Epimerase family protein SAUSA300_0753 (SAUSA300_0753), Staphylococcus aureus

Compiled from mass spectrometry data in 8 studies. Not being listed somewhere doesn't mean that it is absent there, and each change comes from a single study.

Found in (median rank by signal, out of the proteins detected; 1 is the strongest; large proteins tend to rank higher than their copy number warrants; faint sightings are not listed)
* cultured cells; #550 of 1300 (8 studies, middle half 440 to 660)

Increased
* cells of Staphylococcus aureus USA300 LAC grown in TSB; 6 h vs 3 h of growth: 1.9-fold (n=4)
* cells of Staphylococcus aureus USA300 LAC grown in TSB; 16 h vs 3 h of growth: 3.3-fold (n=4)
* Staphylococcus aureus USA300 JE2 cultures in BHI broth; cefazolin (16 µg/mL) vs untreated: 1.9-fold (n=3)
* Staphylococcus aureus JE2 (MRSA) cultures grown on agar; growth on bovine serum vs growth on BHI: 2.5-fold (n=5)
* Staphylococcus aureus JE2 (MRSA) cultures grown on agar; growth in milk vs growth on BHI: 3.4-fold (n=5)

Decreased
* Staphylococcus aureus USA300 Lac (JE2) cells; 6 µM L15 (5 h) vs DMSO: 3.4-fold (n=4)